LOC_Os12g35040.1 (2,3-bisphosphoglycerate-independent phosphoglycerate mutase), Oryza sativa

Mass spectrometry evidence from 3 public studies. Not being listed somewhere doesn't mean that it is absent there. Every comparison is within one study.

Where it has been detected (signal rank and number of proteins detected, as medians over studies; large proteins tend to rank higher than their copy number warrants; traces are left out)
* leaf (Oryza sativa with Magnaporthe oryzae) [rank 630 of 2300 (1 study)]
* anther [rank 800 of 1700 (1 study)]
* leaf [rank 2000 of 6600 (2 studies, 1200 to 2900)]